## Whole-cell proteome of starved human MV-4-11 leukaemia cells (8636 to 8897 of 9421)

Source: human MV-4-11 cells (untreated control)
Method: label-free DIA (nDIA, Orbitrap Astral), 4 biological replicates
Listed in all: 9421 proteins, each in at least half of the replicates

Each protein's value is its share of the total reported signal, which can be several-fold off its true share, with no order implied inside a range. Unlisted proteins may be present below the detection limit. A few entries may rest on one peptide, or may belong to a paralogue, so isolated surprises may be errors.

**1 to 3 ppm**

| Gene | Protein name |
| --- | --- |
| ACBD4 | Acyl-CoA-binding domain-containing protein 4 |
| ACSM3 | Acyl-coenzyme A synthetase ACSM3, mitochondrial |
| ACVR1B | Activin receptor type-1B |
| ALDOB | Fructose-bisphosphate aldolase B |
| ALG14 | UDP-N-acetylglucosamine transferase subunit ALG14 |
| ALOX12 | Polyunsaturated fatty acid lipoxygenase ALOX12 |
| ANGEL1 | Protein angel homolog 1 |
| ANKIB1 | Ankyrin repeat and IBR domain-containing protein 1 |
| ARF1 | ADP-ribosylation factor 1 |
| ASB7 | Ankyrin repeat and SOCS box protein 7 |
| ASB8 | Ankyrin repeat and SOCS box protein 8 |
| ATP13A2 | Polyamine-transporting ATPase 13A2 |
| ATXN7 | Ataxin-7 |
| ATXN7L3 | Ataxin-7-like protein 3 |
| BBS4 | BBSome complex member BBS4 |
| BCLAF3 | BCLAF1 and THRAP3 family member 3 |
| BEX1 | Protein BEX1 |
| BHMT | Betaine--homocysteine S-methyltransferase 1 |
| BMAL1 | Basic helix-loop-helix ARNT-like protein 1 |
| BMF | Bcl-2-modifying factor |
| C16orf86 | Uncharacterized protein C16orf86 |
| C16orf87 | UPF0547 protein C16orf87 |
| C18orf32 | UPF0729 protein C18orf32 |
| C22orf39 | Synaptic plasticity regulator PANTS |
| C2orf42 | Uncharacterized protein C2orf42 |
| CA5B | Carbonic anhydrase 5B, mitochondrial |
| CABLES2 | CDK5 and ABL1 enzyme substrate 2 |
| CCDC186 | Coiled-coil domain-containing protein 186 |
| CCNE2 | G1/S-specific cyclin-E2 |
| CCNF | Cyclin-F |
| CEP164 | Centrosomal protein of 164 kDa |
| CEP89 | Centrosomal protein of 89 kDa |
| CES3 | Carboxylesterase 3 |
| CFHR1 | Complement factor H-related protein 1 |
| CLC | Galectin-10 |
| CLUAP1 | Clusterin-associated protein 1 |
| COA8 | Cytochrome c oxidase assembly factor 8 |
| COL1A2 | Collagen alpha-2(I) chain |
| COX10 | Protoheme IX farnesyltransferase, mitochondrial |
| DDI1 | Protein DDI1 homolog 1 |
| DDX43 | Probable ATP-dependent RNA helicase DDX43 |
| DGCR6L | Protein DGCR6L |
| DISC1 | Disrupted in schizophrenia 1 protein |
| DLC1 | Rho GTPase-activating protein 7 |
| DNAAF9 | Dynein axonemal assembly factor 9 |
| DONSON | Protein downstream neighbor of Son |
| DYNC2I1 | Cytoplasmic dynein 2 intermediate chain 1 |
| E2F8 | Transcription factor E2F8 |
| E4F1 | Transcription factor E4F1 |
| EFCAB2 | Dynein regulatory complex protein 8 |
| EIF2AK1 | Eukaryotic translation initiation factor 2-alpha kinase 1 |
| ELK1 | ETS domain-containing protein Elk-1 |
| EPHB3 | Ephrin type-B receptor 3 |
| ETAA1 | Ewing's tumor-associated antigen 1 |
| EVI2A | Protein EVI2A |
| FAAP20 | Fanconi anemia core complex-associated protein 20 |
| FAM193B | Protein FAM193B |
| FANCC | Fanconi anemia group C protein |
| FBXO21 | F-box only protein 21 |
| FBXO25 | F-box only protein 25 |
| FBXO41 | F-box only protein 41 |
| FGD2 | FYVE, RhoGEF and PH domain-containing protein 2 |
| FMO4 | Dimethylaniline monooxygenase [N-oxide-forming] 4 |
| FOS | Protein c-Fos |
| FOXN2 | Forkhead box protein N2 |
| FSD1L | FSD1-like protein |
| FUT11 | GDP-fucose protein O-fucosyltransferase 4 |
| GAB3 | GRB2-associated-binding protein 3 |
| GALNT10 | Polypeptide N-acetylgalactosaminyltransferase 10 |
| GALNT4 | Polypeptide N-acetylgalactosaminyltransferase 4 |
| GK5 | Glycerol kinase 5 |
| GLB1L2 | Beta-galactosidase-1-like protein 2 |
| GLMP | Glycosylated lysosomal membrane protein |
| GPR183 | G-protein coupled receptor 183 |
| GSTM4 | Glutathione S-transferase Mu 4 |
| GTF3C6 | General transcription factor 3C polypeptide 6 |
| HELQ | Helicase POLQ-like |
| HIDE1 | Protein HIDE1 |
| HIPK2 | Homeodomain-interacting protein kinase 2 |
| HIVEP1 | Zinc finger protein 40 |
| HMGN4 | High mobility group nucleosome-binding domain-containing protein 4 |
| HOXC4 | Homeobox protein Hox-C4 |
| IFT43 | Intraflagellar transport protein 43 homolog |
| INO80D | INO80 complex subunit D |
| INSIG1 | Insulin-induced gene 1 protein |
| ITGB3BP | Centromere protein R |
| JDP2 | Jun dimerization protein 2 |
| JOSD2 | Josephin-2 |
| JRK | Jerky protein homolog |
| KCNA3 | Potassium voltage-gated channel subfamily A member 3 |
| KCTD11 | BTB/POZ domain-containing protein KCTD11 |
| KCTD2 | BTB/POZ domain-containing protein KCTD2 |
| KIF3C | Kinesin-like protein KIF3C |
| KLF10 | Krueppel-like factor 10 |
| KLHDC10 | Kelch domain-containing protein 10 |
| KLHL15 | Kelch-like protein 15 |
| KMT2E | Inactive histone-lysine N-methyltransferase 2E |
| KRCC1 | Lysine-rich coiled-coil protein 1 |
| LAT | Linker for activation of T-cells family member 1 |
| LDLRAD4 | Low-density lipoprotein receptor class A domain-containing protein 4 |
| LGR4 | Leucine-rich repeat-containing G-protein coupled receptor 4 |
| LIPT1 | Lipoyl amidotransferase LIPT1, mitochondrial |
| LRFN4 | Leucine-rich repeat and fibronectin type-III domain-containing protein 4 |
| LTBR | Tumor necrosis factor receptor superfamily member 3 |
| LYL1 | Protein lyl-1 |
| LZTS2 | Leucine zipper putative tumor suppressor 2 |
| MAP1A | Microtubule-associated protein 1A |
| MAP3K6 | Mitogen-activated protein kinase kinase kinase 6 |
| MAP3K8 | Mitogen-activated protein kinase kinase kinase 8 |
| MDFIC | MyoD family inhibitor domain-containing protein |
| MLH3 | DNA mismatch repair protein Mlh3 |
| MLLT10 | Protein AF-10 |
| MLLT6 | Protein AF-17 |
| MPND | MPN domain-containing protein |
| MPPE1 | Metallophosphoesterase 1 |
| MSANTD7 | Myb/SANT-like DNA-binding domain-containing protein 7 |
| MT1X | Metallothionein-1X |
| MT2A | Metallothionein-2 |
| MTF1 | Metal regulatory transcription factor 1 |
| MUSK | Muscle, skeletal receptor tyrosine-protein kinase |
| NDFIP2 | NEDD4 family-interacting protein 2 |
| NEIL3 | Endonuclease 8-like 3 |
| NEK8 | Serine/threonine-protein kinase Nek8 |
| NFIX | Nuclear factor 1 X-type |
| NFKBIL1 | NF-kappa-B inhibitor-like protein 1 |
| NINJ1 | Ninjurin-1 |
| NLRP6 | NACHT, LRR and PYD domains-containing protein 6 |
| OGG1 | N-glycosylase/DNA lyase |
| OPN3 | Opsin-3 |
| OSCAR | Osteoclast-associated immunoglobulin-like receptor |
| PALB2 | Partner and localizer of BRCA2 |
| PELI2 | E3 ubiquitin-protein ligase pellino homolog 2 |
| PEMT | Phosphatidylethanolamine N-methyltransferase |
| PER2 | Period circadian protein homolog 2 |
| PHACTR3 | Phosphatase and actin regulator 3 |
| PHLDB3 | Pleckstrin homology-like domain family B member 3 |
| PIGH | Phosphatidylinositol N-acetylglucosaminyltransferase subunit H |
| PIGW | Glucosaminyl-phosphatidylinositol-acyltransferase PIGW |
| PIGX | GPI alpha-1,4-mannosyltransferase I, stabilizing subunit |
| PLAGL2 | Zinc finger protein PLAGL2 |
| PLCD1 | 1-phosphatidylinositol 4,5-bisphosphate phosphodiesterase delta-1 |
| PLEKHO1 | Pleckstrin homology domain-containing family O member 1 |
| PLPP1 | Phospholipid phosphatase 1 |
| POC1B | POC1 centriolar protein homolog B |
| PODXL2 | Podocalyxin-like protein 2 |
| POLL | DNA polymerase lambda |
| POU2F2 | POU domain, class 2, transcription factor 2 |
| PPP2R3B | Serine/threonine-protein phosphatase 2A regulatory subunit B'' subunit beta |
| PSTK | L-seryl-tRNA(Sec) kinase |
| PTPRF | Receptor-type tyrosine-protein phosphatase F |
| PWP2 | Periodic tryptophan protein 2 homolog |
| REV1 | DNA repair protein REV1 |
| RFFL | E3 ubiquitin-protein ligase rififylin |
| RHPN1 | Rhophilin-1 |
| RNF115 | E3 ubiquitin-protein ligase RNF115 |
| RNF121 | E3 ubiquitin ligase RNF121 |
| RNF139 | E3 ubiquitin-protein ligase RNF139 |
| RNF166 | E3 ubiquitin-protein ligase RNF166 |
| RNF26 | E3 ubiquitin-protein ligase RNF26 |
| RPAIN | RPA-interacting protein |
| S100PBP | S100P-binding protein |
| SESTD1 | SEC14 domain and spectrin repeat-containing protein 1 |
| SLC2A4 | Solute carrier family 2, facilitated glucose transporter member 4 |
| SLC35A3 | UDP-N-acetylglucosamine transporter |
| SLC35E2B | Solute carrier family 35 member E2B |
| SLC39A8 | Metal cation symporter ZIP8 |
| SLC45A4 | Solute carrier family 45 member 4 |
| SLC46A1 | Proton-coupled folate transporter |
| SLC4A11 | Solute carrier family 4 member 11 |
| SLC9A7 | Sodium/hydrogen exchanger 7 |
| SLX1A | Structure-specific endonuclease subunit SLX1 |
| SMIM19 | Small integral membrane protein 19 |
| SNAPC2 | snRNA-activating protein complex subunit 2 |
| SNRPB | Small nuclear ribonucleoprotein-associated proteins B and B' |
| SNX24 | Sorting nexin-24 |
| SPIRE1 | Protein spire homolog 1 |
| SPOPL | Speckle-type POZ protein-like |
| SRGAP3 | SLIT-ROBO Rho GTPase-activating protein 3 |
| SRSF8 | Serine/arginine-rich splicing factor 8 |
| SSBP2 | Single-stranded DNA-binding protein 2 |
| SSH1 | Protein phosphatase Slingshot homolog 1 |
| SSX2IP | Afadin- and alpha-actinin-binding protein |
| ST8SIA6 | Alpha-2,8-sialyltransferase 8F |
| STOML1 | Stomatin-like protein 1 |
| STXBP4 | Syntaxin-binding protein 4 |
| SULT1E1 | Sulfotransferase 1E1 |
| SUSD6 | Sushi domain-containing protein 6 |
| SWI5 | DNA repair protein SWI5 homolog |
| TANC1 | Protein TANC1 |
| TBC1D30 | TBC1 domain family member 30 |
| TEDC2 | Tubulin epsilon and delta complex protein 2 |
| TEN1 | CST complex subunit TEN1 |
| TET3 | Methylcytosine dioxygenase TET3 |
| TGFBR2 | TGF-beta receptor type-2 |
| TICAM1 | TIR domain-containing adapter molecule 1 |
| TIGD1 | Tigger transposable element-derived protein 1 |
| TIGD5 | Tigger transposable element-derived protein 5 |
| TLL2 | Tolloid-like protein 2 |
| TMEM120B | Transmembrane protein 120B |
| TMEM141 | Transmembrane protein 141 |
| TMEM14B | Transmembrane protein 14B |
| TMEM184B | Transmembrane protein 184B |
| TMEM231 | Transmembrane protein 231 |
| TMEM267 | Transmembrane protein 267 |
| TMEM62 | Transmembrane protein 62 |
| TMEM67 | Meckelin |
| TNFAIP8L1 | Tumor necrosis factor alpha-induced protein 8-like protein 1 |
| TNIP2 | TNFAIP3-interacting protein 2 |
| TRAIP | E3 ubiquitin-protein ligase TRAIP |
| TRAK1 | Trafficking kinesin-binding protein 1 |
| TRIM34 | E3 ubiquitin-protein ligase TRIM34 |
| TRIM68 | E3 ubiquitin-protein ligase TRIM68 |
| TRMT2B | tRNA (uracil-5-)-methyltransferase homolog B |
| TSC22D3 | TSC22 domain family protein 3 |
| TSPAN31 | Tetraspanin-31 |
| TSPAN4 | Tetraspanin-4 |
| TTC31 | Tetratricopeptide repeat protein 31 |
| TUSC1 | Tumor suppressor candidate gene 1 protein |
| UBXN2B | UBX domain-containing protein 2B |
| UPK3A | Uroplakin-3a |
| WSB1 | WD repeat and SOCS box-containing protein 1 |
| ZBTB24 | Zinc finger and BTB domain-containing protein 24 |
| ZBTB34 | Zinc finger and BTB domain-containing protein 34 |
| ZBTB47 | Zinc finger and BTB domain-containing protein 47 |
| ZBTB5 | Zinc finger and BTB domain-containing protein 5 |
| ZC3H6 | Zinc finger CCCH domain-containing protein 6 |
| ZDHHC12 | Palmitoyltransferase ZDHHC12 |
| ZDHHC21 | Palmitoyltransferase ZDHHC21 |
| ZFP1 | Zinc finger protein 1 homolog |
| ZFP14 | Zinc finger protein 14 homolog |
| ZFP30 | Zinc finger protein 30 homolog |
| ZKSCAN2 | Zinc finger protein with KRAB and SCAN domains 2 |
| ZMYND19 | Zinc finger MYND domain-containing protein 19 |
| ZNF227 | Zinc finger protein 227 |
| ZNF250 | Zinc finger protein 250 |
| ZNF28 | Zinc finger protein 28 |
| ZNF319 | Zinc finger protein 319 |
| ZNF335 | Zinc finger protein 335 |
| ZNF34 | Zinc finger protein 34 |
| ZNF358 | Zinc finger protein 358 |
| ZNF419 | Zinc finger protein 419 |
| ZNF431 | Zinc finger protein 431 |
| ZNF438 | Zinc finger protein 438 |
| ZNF443 | Zinc finger protein 443 |
| ZNF518A | Zinc finger protein 518A |
| ZNF552 | Zinc finger protein 552 |
| ZNF587 | Zinc finger protein 587 |
| ZNF613 | Zinc finger protein 613 |
| ZNF616 | Zinc finger protein 616 |
| ZNF653 | Zinc finger protein 653 |
| ZNF669 | Zinc finger protein 669 |
| ZNF670 | Zinc finger protein 670 |
| ZNF747 | Zinc finger protein 747 |
| ZNF814 | Zinc finger protein 814 |
| ZNF85 | Zinc finger protein 85 |
| ZNF850 | Zinc finger protein 850 |
| ZNF875 | Zinc finger protein 875 |
| ZNF888 | Zinc finger protein 888 |
| ZNG1B | Zinc-regulated GTPase metalloprotein activator 1B |
| ZNHIT1 | Zinc finger HIT domain-containing protein 1 |
| ZSCAN29 | Zinc finger and SCAN domain-containing protein 29 |
| ZXDC | Zinc finger protein ZXDC |